== Callithrix jacchus HMGB1, High mobility group protein B1 [B0CM99] ==

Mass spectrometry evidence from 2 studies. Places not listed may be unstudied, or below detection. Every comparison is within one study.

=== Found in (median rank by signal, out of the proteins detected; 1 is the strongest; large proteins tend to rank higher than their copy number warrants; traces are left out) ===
* testis | #270 of 2500 (1 study)
* testicular peritubular cells | #430 of 2200 (1 study)

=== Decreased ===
* immortalized marmoset testicular peritubular cells (iMKTPC) in culture; bleomycin (25 µg/ml, 24 h, analysed after 10 days) vs DMSO vehicle: 1.8x (n=4)